Escherichia coli guaB, Inosine-5'-monophosphate dehydrogenase

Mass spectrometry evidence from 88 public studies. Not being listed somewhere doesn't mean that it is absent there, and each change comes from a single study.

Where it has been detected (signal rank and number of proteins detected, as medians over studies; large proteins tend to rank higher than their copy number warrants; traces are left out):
  cultured cells (Escherichia coli with Escherichia virus T7): #130 of 2700 (1 study)
  adhered cells: #93 of 1000 (1 study)
  biofilm: #160 of 2100 (2 studies, 150 to 160)
  cultured cells (Escherichia coli with Eggerthella lenta): #150 of 1300 (1 study)
  cultured cells: #190 of 1600 (71 studies, middle half 110 to 250)
  cultured cells (Escherichia coli with Piromyces finnis): #210 of 1600 (1 study)
  cultured cells (Escherichia coli with Escherichia phage hildybeyeler): #300 of 2400 (1 study)
  SNU-C5 cells (Homo sapiens with Escherichia coli): #3600 of 9100 (1 study)

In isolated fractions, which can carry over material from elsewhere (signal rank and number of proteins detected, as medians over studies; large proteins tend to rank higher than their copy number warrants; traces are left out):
  culture medium (Escherichia phage lambda with Escherichia coli): #36 of 1500 (1 study)
  cultured cells, membrane vesicles, gradient fraction 2: #47 of 760 (1 study)
  cultured cells, soluble high molecular weight fraction: #81 of 1800 (1 study)
  cultured cells, 20S particles: #85 of 1100 (1 study)
  cultured cells, soluble fraction: #120 of 2100 (1 study)
  colony biofilm, outer membrane and extracellular matrix: #76 of 610 (1 study)
  cultured cells, 30S ribosomal particles: #110 of 1000 (1 study)
  cultured cells, protein aggregates: #240 of 2400 (1 study)
  cultured cells, insoluble fraction: #240 of 1900 (3 studies, 93 to 290)
  cultured cells, 40S particles: #190 of 1000 (1 study)
  cultured cells, ribosomes: #150 of 660 (1 study)
  cultured cells, OOPS interphase: #220 of 1100 (1 study)
  cultured cells, extracellular vesicles: #190 of 750 (1 study)
  cultured cells, membrane vesicles, gradient fraction 3: #310 of 1600 (1 study)
  cultured cells, 50S ribosomal particles: #260 of 860 (1 study)
  cultured cells, inclusion bodies: #330 of 1100 (1 study)
  cultured cells, membrane vesicles, gradient fraction 11: #510 of 1900 (1 study)
  cultured cells, membranes: #570 of 2000 (1 study)

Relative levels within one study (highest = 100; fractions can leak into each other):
  fractions of cultured cells: membrane vesicles, gradient fraction 2 100, membrane vesicles, gradient fraction 3 31, membrane vesicles, gradient fraction 11 17, membranes 16, down to membrane vesicles, gradient fraction 6 8
  fractions of cultured cells: Tris-soluble fraction 100, Tris/Triton X-100-soluble fraction 69, Tris/SDS-soluble fraction 28

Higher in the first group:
  Escherichia coli cells | pta mutant vs wild type | 2.1× (n=3)
  Escherichia coli W3110 Δrha cells carrying a rhamnose-inducible expression vector, grown in LB | periplasmic hGH production (Hbp signal peptide) vs empty vector | 1.8× (n=3)
  Escherichia coli K12 cells recovered from titanium discs after 24 h | nanopillar surface NW-850-5 vs smooth titanium control surface | 1.4× (n=3)
  Escherichia coli K-12 cells growing in LB | 45 min outgrowth vs stationary phase (0 min) | 2× (n=2)
  Escherichia coli K-12 cells growing in LB | 90 min outgrowth vs stationary phase (0 min) | 3.1× (n=2)
  Escherichia coli K-12 DH5α cells grown in M9LB medium | exponential phase vs lag phase | 1.3× (n=3)
  OOPS interphase (protein-RNA adducts) from UV-cross-linked Escherichia coli cells | RNase digestion vs no RNase | 1.5× (n=4)
  Escherichia coli K-12 MG1655 cells grown in Gutnick minimal medium and nitrogen-starved for 24 h | hfq deletion vs wild type | 1.4× (n=3)
  Escherichia coli BW25113 cells grown anaerobically in LB with nitrate | 2,2'-dipyridyl (iron chelation) vs no chelator, in tusA deletion | 1.6× (n=3)
  Escherichia coli K-12 MG1655 cultures in minimal medium | 0.95 mM glyphosate from start (chronic) vs vehicle control | 1.9× (n=3)
  Escherichia coli K-12 MG1655 cultures in minimal medium | 0.95 mM glyphosate added at 4 h (acute) vs vehicle control | 1.5× (n=3)
  human SNU-C5 colorectal cancer cells | EPEC-0 infection (2 h) vs uninfected | 6.4× (n=2)
  human SNU-C5 colorectal cancer cells | EPEC-1 infection (2 h) vs uninfected | 29× (n=2)
  human SNU-C5 colorectal cancer cells | EPEC-2 infection (2 h) vs uninfected | 24× (n=2)
  human SNU-C5 colorectal cancer cells | EPEC-1 TirAA infection (2 h) vs uninfected | 36× (n=2)

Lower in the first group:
  Escherichia coli K-12 cells | editing-deficient IleRS vs wild-type IleRS, both with clpB deletion and valine added | 1.6× (n=4)
  Escherichia coli K-12 cells | valine added vs no addition, editing-deficient IleRS with clpB deletion | 1.6× (n=4)
  Escherichia coli K-12 cells | valine added vs no addition, editing-deficient IleRS | 1.6× (n=4)
  Escherichia coli clinical strain B36 cells | human serum vs RPMI medium, 2 h | 1.6× (n=6)
  Escherichia coli clinical strain MS14387 cells | human serum vs RPMI medium, 2 h | 1.6× (n=6)
  Escherichia coli K-12 MG1655 cells grown in Gutnick minimal medium and nitrogen-starved for 24 h | sdsR deletion vs wild type | 1.4× (n=3)
  engineered formatotrophic Escherichia coli K4 strains carrying the mevalonate pathway plasmid | K4M* strain vs K4e parental strain, during mevalonate production | 1.8× (n=4)
  engineered formatotrophic Escherichia coli K4 strains carrying the mevalonate pathway plasmid | evolved K4Me1 vs K4e parental strain, during mevalonate production | 1.8× (n=4)
  engineered formatotrophic Escherichia coli K4 strains | K4M* strain vs K4e parental strain | 1.8× (n=3)
  engineered formatotrophic Escherichia coli K4 strains | evolved K4Me1 vs K4e parental strain | 2× (n=3)
  engineered formatotrophic Escherichia coli K4 strains | evolved K4Me2 vs K4e parental strain | 1.6× (n=3)
  Escherichia coli cells grown in M9 minimal medium | strain LY177 vs strain BW25113, both in glucose | 2× (n=3)

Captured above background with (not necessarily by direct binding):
  streptavidin pull-downs from wild-type Escherichia coli cell lysate | Ap3A photoaffinity probe vs control compound con-1 | quantified only in Ap3A probe (n=3)
  photoaffinity probe streptavidin pull-downs from Escherichia coli K-12 lysate | phosphohistidine analog probe pull-down vs methyl control probe pull-down | 4.3× (n=3)

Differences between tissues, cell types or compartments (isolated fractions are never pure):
  Escherichia coli K-12 MG1655 cells grown in LB to early stationary phase | Tris/SDS-soluble fraction vs Tris-soluble fraction | 3.8× lower (n=3)